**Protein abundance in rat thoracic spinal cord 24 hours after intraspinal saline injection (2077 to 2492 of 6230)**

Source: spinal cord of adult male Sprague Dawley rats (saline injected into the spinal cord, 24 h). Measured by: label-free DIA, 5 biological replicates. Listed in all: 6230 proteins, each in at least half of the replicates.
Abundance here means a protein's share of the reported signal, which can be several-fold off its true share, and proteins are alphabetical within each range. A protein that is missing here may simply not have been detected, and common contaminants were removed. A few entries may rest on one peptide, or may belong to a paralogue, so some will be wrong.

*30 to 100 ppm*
  AABR07038881.1 – glyceraldehyde-3-phosphate dehydrogenase (phosphorylating)
  AABR07042226.1 – Small nuclear ribonucleoprotein G
  Aacs – Acetoacetyl-CoA synthetase
  Abca2 – ATP-binding cassette sub-family A member 2
  Abcb9 – ABC-type oligopeptide transporter ABCB9
  Abhd16a – Phosphatidylserine lipase ABHD16A
  Abhd3 – Abhydrolase domain containing 3, phospholipase
  Acin1 – Apoptotic chromatin condensation inducer 1
  Acsf3 – Acyl-CoA synthetase family member 3
  Acsl1 – Long-chain-fatty-acid--CoA ligase 1
  Actn1 – Alpha-actinin-1
  Adgrl1 – Adhesion G protein-coupled receptor L1
  Adissp – Adipose-secreted signaling protein
  Adprh – ADP-ribosylhydrolase ARH1
  Agap1 – ArfGAP with GTPase domain, ankyrin repeat and PH domain 1
  Agrn – Agrin
  Ak2 – Adenylate kinase 2, mitochondrial
  Alad – Delta-aminolevulinic acid dehydratase
  Aldh4a1 – Delta-1-pyrroline-5-carboxylate dehydrogenase, mitochondrial
  Ankrd13d – Ankyrin repeat domain 13D
  Anxa1 – Annexin A1
  Anxa7 – Annexin
  Ap1g1 – AP-1 complex subunit gamma
  Ap1m1 – AP-1 complex subunit mu-1
  Ap3d1 – Adaptor related protein complex 3 subunit delta 1
  Api5 – Apoptosis inhibitor 5
  Aplp2 – Amyloid beta precursor like protein 2
  Arcn1 – Coatomer subunit delta
  Arhgdib – Rho GDP dissociation inhibitor beta
  Arhgef7 – Rho guanine nucleotide exchange factor 7
  Arl2 – ADP-ribosylation factor-like protein 2
  Arl6ip1 – ADP-ribosylation factor like GTPase 6 interacting protein 1
  Asah1 – Acid ceramidase
  Atg16l1 – Autophagy related 16-like 1
  Atg3 – Ubiquitin-like-conjugating enzyme ATG3
  Atox1 – Copper transport protein ATOX1
  Atp6v0c – V-type proton ATPase 16 kDa proteolipid subunit c
  Atxn2l – Ataxin 2-like
  Bag6 – Large proline-rich protein BAG6
  Baiap2 – BAR/IMD domain-containing adapter protein 2
  Bcar1 – Breast cancer anti-estrogen resistance protein 1
  Bcas3 – BCAS3, microtubule associated cell migration factor
  Bcs1l – Mitochondrial chaperone BCS1
  Bdh1 – D-beta-hydroxybutyrate dehydrogenase, mitochondrial
  Bltp2 – Bridge-like lipid transfer protein family member 2
  Bola1 – BolA family member 1
  Braf – non-specific serine/threonine protein kinase
  Brox – BRO1 domain-containing protein BROX
  Bzw1 – eIF5-mimic protein 2
  Cacnb3 – Voltage-dependent L-type calcium channel subunit beta-3
  Cbl – E3 ubiquitin-protein ligase CBL
  Cbs – Cystathionine beta-synthase
  Ccdc141 – Coiled-coil domain-containing protein 141
  Ccdc47 – PAT complex subunit CCDC47
  Ccdc88a – Coiled coil domain containing 88A
  Cd200 – OX-2 membrane glycoprotein
  Cd38 – ADP-ribosyl cyclase/cyclic ADP-ribose hydrolase 1
  Cd48 – CD48 antigen
  Cd99l2 – CD99 antigen-like protein 2
  Cdc42ep1 – Cdc42 effector protein 1
  Cdh2 – Cadherin-2
  Cds2 – Phosphatidate cytidylyltransferase 2
  Cept1 – Choline/ethanolaminephosphotransferase 1
  Cers2 – Ceramide synthase 2
  Chchd4 – Mitochondrial intermembrane space import and assembly protein 40
  Chchd6 – MICOS complex subunit Mic25
  Cisd2 – CDGSH iron-sulfur domain-containing protein 2
  Clec2l – C-type lectin domain family 2 member L
  Clip2 – CAP-Gly domain-containing linker protein 2
  Clpb – Mitochondrial disaggregase
  Clptm1 – CLPTM1 regulator of GABA type A receptor forward trafficking
  Clu – Clusterin
  Cmpk2 – Cytidine/uridine monophosphate kinase 2
  Cnbp – CCHC-type zinc finger nucleic acid binding protein
  Commd10 – COMM domain containing 10
  Commd9 – COMM domain containing 9
  Cops7a – COP9 signalosome subunit 7A
  Cpe – Carboxypeptidase E
  Cpped1 – Serine/threonine-protein phosphatase CPPED1
  Cpt2 – Carnitine O-palmitoyltransferase 2, mitochondrial
  Cryl1 – Lambda-crystallin homolog
  Cryzl1 – Crystallin zeta like 1
  Ctnna1 – Catenin alpha-1
  Ctnna3 – Catenin alpha 3
  Cul3 – Cullin-3
  Cyfip1 – Cytoplasmic FMR1-interacting protein
  Cyria – CYFIP related Rac1 interactor A
  Dab2ip – Disabled homolog 2-interacting protein
  Dctn6 – Dynactin subunit 6
  Dcx – Neuronal migration protein doublecortin
  Ddhd2 – DDHD domain containing 2
  Dek – Protein DEK
  Dennd4b – DENN domain containing 4B
  Dhodh – Dihydroorotate dehydrogenase (quinone), mitochondrial
  Dhx57 – DExH-box helicase 57
  Dip2b – Disco-interacting protein 2 homolog B
  Dlg1 – Disks large homolog 1
  Dlg2 – Disks large homolog 2
  Dnajb11 – DnaJ homolog subfamily B member 11
  Dnajb2 – DnaJ heat shock protein family (Hsp40) member B2
  Dnph1 – 5-hydroxymethyl-dUMP N-hydrolase
  Dock5 – Dedicator of cytokinesis 5
  Dpp7 – Dipeptidyl peptidase 2
  Dynlrb1 – Dynein light chain roadblock-type 1
  Ednrb – Endothelin receptor type B
  Eea1 – Early endosome antigen 1
  Efhd1 – EF-hand domain family, member D1
  Efr3a – EFR3 homolog A
  Eif1 – Eukaryotic translation initiation factor 1, pseudogene 8
  Eif3b – Eukaryotic translation initiation factor 3 subunit B
  Eif3h – Eukaryotic translation initiation factor 3 subunit H
  Eif6 – Eukaryotic translation initiation factor 6
  Elavl3 – ELAV-like protein
  Elp3 – Elongator complex protein 3
  Epb41 – Protein 4.1
  Epm2aip1 – EPM2A interacting protein 1
  Epn1 – Epsin-1
  Ermp1 – Endoplasmic reticulum metallopeptidase 1
  Exoc7 – Exocyst complex component 7
  Farsa – Phenylalanine--tRNA ligase alpha subunit
  Fbxo45 – F-box/SPRY domain-containing protein 1
  Fbxo6 – F-box only protein 6
  Fdft1 – Squalene synthase
  Fgf1 – Fibroblast growth factor 1
  Fsd1l – Fibronectin type III and SPRY domain containing 1-like
  Fxr1 – RNA-binding protein FXR1
  Gabrb1 – Gamma-aminobutyric acid receptor subunit beta-1
  Gap43 – Neuromodulin
  Gclc – Glutamate--cysteine ligase catalytic subunit
  Gclm – Glutamate--cysteine ligase regulatory subunit
  Gcn1 – GCN1 activator of EIF2AK4
  Gfod1 – Gfo/Idh/MocA-like oxidoreductase domain containing 1
  Gga1 – Golgi associated, gamma adaptin ear containing, ARF binding protein 1
  Gjc2 – Gap junction gamma-2 protein
  Gjc3 – Gap junction protein
  Gk – Glycerol kinase
  Gla – Alpha-galactosidase
  Glra1 – Glycine receptor subunit alpha-1
  Gmps – GMP synthase [glutamine-hydrolyzing]
  Gnai3 – Guanine nucleotide-binding protein G(i) subunit alpha-3
  Gng4 – Guanine nucleotide-binding protein subunit gamma
  Gng5 – Guanine nucleotide-binding protein G(I)/G(S)/G(O) subunit gamma-5
  Gnpat – Dihydroxyacetone phosphate acyltransferase
  Gnpda2 – Glucosamine-6-phosphate isomerase
  Golga3 – Golgin A3
  Golgb1 – Golgin B1
  Gpd1l – Glycerol-3-phosphate dehydrogenase
  Gpr158 – Metabotropic glycine receptor
  Gpx3 – Glutathione peroxidase 3
  Gria4 – Glutamate receptor 4
  Grid1 – Glutamate receptor ionotropic, delta-1
  Gsdme – Gasdermin E
  Gstt2 – Glutathione S-transferase theta-2
  H1-4 – Histone H1.4
  Hdac2 – Histone deacetylase 2
  Hddc2 – 5'-deoxynucleotidase HDDC2
  Hdgfl2 – Hepatoma-derived growth factor-related protein 2
  Hectd1 – E3 ubiquitin-protein ligase
  Hectd4 – HECT domain E3 ubiquitin protein ligase 4
  Hip1r – Huntingtin interacting protein 1 related
  Hnrnph3 – Heterogeneous nuclear ribonucleoprotein H3
  Hnrnpul1 – Heterogeneous nuclear ribonucleoprotein U-like 1
  Hook3 – Hook microtubule-tethering protein 3
  Hspa14 – Heat shock 70 kDa protein 14
  Hspa1l – Heat shock 70 kDa protein 1-like
  Htra2 – HtrA serine peptidase 2
  Hyi – Putative hydroxypyruvate isomerase
  Iah1 – Isoamyl acetate-hydrolyzing esterase 1 homolog
  Igf1r – Insulin-like growth factor 1 receptor
  Iqsec1 – IQ motif and SEC7 domain-containing protein 1
  Iscu – Iron-sulfur cluster assembly enzyme
  Isoc2a – Isochorismatase domain containing 2A
  Ist1 – IST1 homolog
  Isyna1 – Inositol-3-phosphate synthase 1
  Itgb5 – Integrin beta
  Itpr1 – Inositol 1,4,5-trisphosphate-gated calcium channel ITPR1
  Itprid2 – ITPR interacting domain containing 2
  Jam3 – Junctional adhesion molecule C
  Kctd8 – Potassium channel tetramerization domain containing 8
  KIAA0319l – KIAA0319 like
  Kifap3 – Kinesin-associated protein 3
  Klc4 – Kinesin light chain 4
  Klhdc2 – Kelch domain-containing protein 2
  Kpna6 – Importin subunit alpha
  Ktn1 – Kinectin 1
  Lamb2 – Laminin subunit beta-2
  Lancl2 – LanC lantibiotic synthetase component C-like 2 (Bacterial)
  Lgalsl – Galectin
  Limch1 – LIM and calponin homology domains 1
  Lmcd1 – LIM and cysteine-rich domains 1
  Lmnb1 – Lamin-B1
  Lmnb2 – Lamin B2
  Lmtk2 – Lemur tyrosine kinase 2
  Lnpk – Endoplasmic reticulum junction formation protein lunapark
  Lpp – Lipoma-preferred partner homolog
  Lrrc47 – Leucine rich repeat containing 47
  Lrrc49 – Leucine rich repeat containing 49
  Lrrc59 – Leucine-rich repeat-containing protein 59
  Lrsam1 – Leucine rich repeat and sterile alpha motif containing 1
  Lsm4 – U6 snRNA-associated Sm-like protein LSm4
  Lsm7 – LSM7 homolog, U6 small nuclear RNA and mRNA degradation associated
  Lysmd1 – LysM and putative peptidoglycan-binding domain-containing protein 1
  Lzic – Protein LZIC
  Magi2 – Membrane-associated guanylate kinase, WW and PDZ domain-containing protein 2
  Mal2 – MAL2A
  Map7d2 – MAP7 domain-containing protein 2
  Mapk10 – Mitogen-activated protein kinase 10
  Mcu – Calcium uniporter protein
  Med30 – Mediator of RNA polymerase II transcription subunit 30
  Metap1 – Methionine aminopeptidase
  Mfap2 – Microfibril associated protein 2
  Micu3 – Calcium uptake protein 3, mitochondrial
  Mlec – Malectin
  Mogs – Mannosyl-oligosaccharide glucosidase
  Mon1a – Vacuolar fusion protein MON1 homolog
  Mon1b – Vacuolar fusion protein MON1 homolog
  Mpi – Mannose-6-phosphate isomerase
  Mras – Ras-related protein M-Ras
  Mrpl21 – Large ribosomal subunit protein bL21m
  Mrpl38 – Large ribosomal subunit protein mL38
  Msmo1 – Methylsterol monooxygenase 1
  Mt-cyb – Cytochrome b
  Mtx3 – Metaxin
  Mydgf – Myeloid-derived growth factor
  Myl1 – Myosin light chain 1/3, skeletal muscle isoform
  Myo1e – Unconventional myosin-Ie
  Naa20 – N-alpha-acetyltransferase 20
  Nagk – N-acetyl-D-glucosamine kinase
  Nampt – Nicotinamide phosphoribosyltransferase
  Nars2 – asparagine--tRNA ligase
  Nebl – Nebulette
  Nedd4l – HECT-type E3 ubiquitin transferase
  Nedd8 – Ubiquitin-like protein NEDD8
  Nelfb – Negative elongation factor complex member B
  Nf1 – Neurofibromin
  Nhlrc2 – NHL repeat containing 2
  Nit1 – Deaminated glutathione amidase
  Nlrx1 – NLR family member X1
  Nmral1 – NmrA-like family domain-containing protein 1
  Nova1 – RNA-binding protein Nova-1
  Npm1 – Nucleophosmin
  Nras – GTPase NRas
  Nrcam – Neuronal cell adhesion molecule
  Nrxn3 – Neurexin-3
  Nt5c3b – 7-methylguanosine phosphate-specific 5'-nucleotidase
  Numbl – Numb-like protein
  Ogt – UDP-N-acetylglucosamine--peptide N-acetylglucosaminyltransferase 110 kDa subunit
  Osbpl8 – Oxysterol-binding protein
  Ostc – Oligosaccharyltransferase complex subunit OSTC
  Otud7b – ubiquitinyl hydrolase 1
  P16391 – RT1 class I histocompatibility antigen, AA alpha chain
  Pa2g4 – Proliferation-associated protein 2G4
  Pacs2 – Phosphofurin acidic cluster sorting protein 2
  Pacsin3 – Protein kinase C and casein kinase substrate in neurons 3
  Pals2 – Protein associated with LIN7 2, MAGUK p55 family member
  Pcca – Propionyl-CoA carboxylase alpha chain, mitochondrial
  Pclo – Protein piccolo
  Pde1c – Dual specificity calcium/calmodulin-dependent 3',5'-cyclic nucleotide phosphodiesterase 1C
  Pdk1 – [Pyruvate dehydrogenase (acetyl-transferring)] kinase isozyme 1, mitochondrial
  Pdk2 – [Pyruvate dehydrogenase (acetyl-transferring)] kinase isozyme 2, mitochondrial
  Pex5l – PEX5-related protein
  Pfdn5 – Prefoldin subunit 5
  Pfdn6 – Prefoldin subunit 6
  Pgam2 – Phosphoglycerate mutase 2
  Phkb – Phosphorylase b kinase regulatory subunit
  Pip4p1 – Type 1 phosphatidylinositol 4,5-bisphosphate 4-phosphatase
  Pkp4 – Plakophilin 4
  Pla2g4a – Cytosolic phospholipase A2
  Pld3 – 5'-3' exonuclease PLD3
  Plpp3 – Phospholipid phosphatase 3
  Plxnb2 – Plexin B2
  Pmm2 – Phosphomannomutase
  Pomgnt2 – Protein O-linked-mannose beta-1,4-N-acetylglucosaminyltransferase 2
  Ppa2 – inorganic diphosphatase
  Ppat – Amidophosphoribosyltransferase
  Ppfia2 – PTPRF interacting protein alpha 2
  Ppig – Peptidyl-prolyl cis-trans isomerase G
  Ppil1 – Peptidyl-prolyl cis-trans isomerase
  Ppm1e – Protein phosphatase 1E
  Ppp1cc – Serine/threonine-protein phosphatase PP1-gamma catalytic subunit
  Ppp2r5d – Serine/threonine-protein phosphatase 2A 56 kDa regulatory subunit
  Ppp2r5e – Serine/threonine-protein phosphatase 2A 56 kDa regulatory subunit
  Ppp6r3 – Protein phosphatase 6, regulatory subunit 3
  Prep – Prolyl endopeptidase
  Prkaa1 – 5'-AMP-activated protein kinase catalytic subunit alpha-1
  Prkar2b – cAMP-dependent protein kinase type II-beta regulatory subunit
  Prkce – Protein kinase C epsilon type
  Prpf38a – Pre-mRNA-splicing factor 38B
  Prpsap2 – Phosphoribosyl pyrophosphate synthase-associated protein 2
  Psmc4 – 26S proteasome regulatory subunit 6B
  Psmd12 – Proteasome 26S subunit, non-ATPase 12
  Psmd13 – 26S proteasome non-ATPase regulatory subunit 13
  Psmd4 – 26S proteasome non-ATPase regulatory subunit 4
  Psmd5 – 26S proteasome non-ATPase regulatory subunit 5
  Psmd6 – 26S proteasome non-ATPase regulatory subunit 6
  Ptbp3 – Polypyrimidine tract-binding protein 3
  Ptgr3 – Prostaglandin reductase 3
  Ptprd – protein-tyrosine-phosphatase
  Rab39a – RAB39A, member RAS oncogene family
  Rab9b – RAB9B, member RAS oncogene family
  Rad23a – UV excision repair protein RAD23
  Rap1gap2 – RAP1 GTPase activating protein 2
  Rbbp9 – Serine hydrolase RBBP9
  Rbp1 – Retinol-binding protein 1
  Rbx1 – cullin-RING-type E3 NEDD8 transferase
  Rdx – Radixin
  Reep6 – Receptor expression-enhancing protein 6
  Rell1 – RELT-like 1
  Renbp – N-acylglucosamine 2-epimerase
  Rgs7 – Regulator of G-protein signaling 7
  Rpl23a – Large ribosomal subunit protein uL23
  Rpl24 – Large ribosomal subunit protein eL24
  Rpl26 – Large ribosomal subunit protein uL24
  Rpl27 – Large ribosomal subunit protein eL27
  Rpl35a – Large ribosomal subunit protein eL33
  Rpl6 – Large ribosomal subunit protein eL6
  Rpl7 – Large ribosomal subunit protein uL30
  Rpl7a – Large ribosomal subunit protein eL8
  Rpl9 – Large ribosomal subunit protein uL6
  Rps26 – Small ribosomal subunit protein eS26
  Rps29 – Small ribosomal subunit protein uS14
  Rps6 – Small ribosomal subunit protein eS6
  Rps6kb1 – Ribosomal protein S6 kinase beta-1
  Rps8 – Small ribosomal subunit protein eS8
  Rras – Ras-related protein R-Ras
  Rsu1 – Ras suppressor protein 1
  Rtraf – RNA transcription, translation and transport factor protein
  S100a1 – Protein S100-A1
  S1pr1 – Sphingosine 1-phosphate receptor 1
  Saraf – Store-operated calcium entry-associated regulatory factor
  Scg3 – Secretogranin-3
  Sdhc – Succinate dehydrogenase cytochrome b560 subunit, mitochondrial
  Sdhd – Succinate dehydrogenase [ubiquinone] cytochrome b small subunit, mitochondrial
  Sdk2 – Sidekick cell adhesion molecule 2
  Sec13 – Protein SEC13 homolog
  Sec14l2 – SEC14-like protein 2
  Sec61b – Protein transport protein Sec61 subunit beta
  Selenbp1 – Methanethiol oxidase
  Serpina3n – Serine protease inhibitor A3N
  Set – Protein SET
  Shmt2 – Serine hydroxymethyltransferase
  Skic3 – SKI3 subunit of superkiller complex
  Slc15a2 – Solute carrier family 15 member 2
  Slc22a5 – Organic cation/carnitine transporter 2
  Slc27a4 – long-chain-fatty-acid--CoA ligase
  Slc8a1 – Sodium/calcium exchanger 1
  Slc9a1 – Sodium/hydrogen exchanger 1
  Smap2 – Small ArfGAP2
  Smim26 – Small integral membrane protein 26
  Smpdl3b – Acid sphingomyelinase-like phosphodiesterase
  Snap29 – Synaptosomal-associated protein 29
  Snapin – SNARE-associated protein Snapin
  Snrpb – Small nuclear ribonucleoprotein-associated protein B
  Snrpe – Small nuclear ribonucleoprotein E
  Snu13 – NHP2-like protein 1
  Snx12 – Sorting nexin 12
  Snx7 – Sorting nexin 7
  Sparc – SPARC
  Specc1 – Sperm antigen with calponin homology and coiled-coil domains 1
  Sptbn4 – Spectrin beta chain
  Srm – Spermidine synthase
  Ssr1 – Translocon-associated protein subunit alpha
  Stard7 – StAR-related lipid transfer domain containing 7
  Stat1 – Signal transducer and activator of transcription
  Stx4 – Syntaxin-4
  Stx6 – Syntaxin-6
  Stxbp3 – Syntaxin binding protein 3
  Supt16h – FACT complex subunit
  Syngr3 – Synaptogyrin 3
  Synj2bp – Synaptojanin-2-binding protein
  Syt3 – Synaptotagmin-3
  Syvn1 – RING-type E3 ubiquitin transferase
  Tapbp – TAP binding protein
  Tars1 – Threonine--tRNA ligase 1, cytoplasmic
  Tbcc – Tubulin folding cofactor C
  Tdrp – Testis development-related protein
  Tgm2 – Protein-glutamine gamma-glutamyltransferase 2
  Tjp1 – Tight junction protein ZO-1
  Tmem145 – Transmembrane protein 145
  Tmem186 – Transmembrane protein 186
  Tmem9 – Tmem9 protein
  Tnc – Tenascin C
  Tnnc2 – Troponin C, skeletal muscle
  Tnxb – Tenascin XB
  Tomm20 – Mitochondrial import receptor subunit TOM20 homolog
  Tprg1l – Tumor protein p63-regulated gene 1-like protein
  Tra2b – Transformer-2 protein homolog beta
  Trim3 – Tripartite motif-containing protein 3
  Tsg101 – Tumor susceptibility gene 101 protein
  Tsr2 – Pre-rRNA-processing protein TSR2 homolog
  Ttc39b – Tetratricopeptide repeat protein 39B
  Ttl – Tubulin--tyrosine ligase
  Txndc12 – Thioredoxin domain-containing protein 12
  Txnrd2 – Thioredoxin reductase 2, mitochondrial
  Uba3 – NEDD8-activating enzyme E1 catalytic subunit
  Ublcp1 – Ubiquitin-like domain-containing CTD phosphatase 1
  Ubr2 – E3 ubiquitin-protein ligase
  Ufc1 – Ubiquitin-fold modifier-conjugating enzyme 1
  Ufd1 – Ubiquitin recognition factor in ER-associated degradation protein 1
  Unc13a – Protein unc-13 homolog A
  Unc45a – Protein unc-45 homolog A
  Usp15 – Ubiquitin carboxyl-terminal hydrolase 15
  Usp35 – ubiquitinyl hydrolase 1
  Usp4 – Ubiquitin carboxyl-terminal hydrolase 4
  Vars1 – Valine--tRNA ligase
  Vma21 – Vacuolar ATPase assembly factor VMA21
  Vps33b – Vacuolar protein sorting-associated protein 33B
  Vps4a – Vacuolar protein sorting-associated protein 4A
  Wdr47 – WD repeat domain 47
  Wnk1 – Serine/threonine-protein kinase WNK1
  Wnk2 – non-specific serine/threonine protein kinase
  Xpnpep3 – Xaa-Pro aminopeptidase 3
  Xrcc4 – X-ray repair complementing defective repair in Chinese hamster cells 4
  Zfyve1 – Zinc finger FYVE-type containing 1
  Zyg11b – Zyg-11 family member B, cell cycle regulator
  Zzef1 – Zinc finger ZZ-type and EF-hand domain containing 1